Title: ALCAM, CD166 antigen, Gallus gallus

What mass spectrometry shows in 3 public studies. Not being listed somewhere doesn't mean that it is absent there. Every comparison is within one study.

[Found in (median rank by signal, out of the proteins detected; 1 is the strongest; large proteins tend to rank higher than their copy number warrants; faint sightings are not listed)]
- bursa of Fabricius (Gallus gallus with Reticuloendotheliosis virus) — no. 100 of 5600 (1 study)
- brain — no. 1100 of 6300 (1 study)

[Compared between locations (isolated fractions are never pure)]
- migrasomes (collagen) vs cell body — Gallus gallus embryo cells — 4.1x higher (n=3)
- migrasomes (trypsin) vs cell body — Gallus gallus embryo cells — 3.2x higher (n=2)